## Bacteroides thetaiotaomicron BT_0805, Putative membrane protein

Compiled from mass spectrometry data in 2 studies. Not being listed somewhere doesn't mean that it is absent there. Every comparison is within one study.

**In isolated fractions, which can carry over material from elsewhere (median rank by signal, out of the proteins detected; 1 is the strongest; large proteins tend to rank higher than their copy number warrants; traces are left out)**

cultured cells, membranes — #760 of 3200 (1 study)

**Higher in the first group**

rokA deletion in ppGpp0 background vs ppGpp0 alone, in whole cells of Bacteroides thetaiotaomicron VPI-5482: quantified only in Δglk ppGpp0 (n=6)

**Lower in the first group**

bamH deletion vs wild type, in total membrane fraction of Bacteroides thetaiotaomicron VPI-5482 cultured anaerobically in rich medium: 2.1× (n=3)
ppGpp0 in rokA deletion vs rokA deletion alone, in whole cells of Bacteroides thetaiotaomicron VPI-5482: 1.6× (n=5)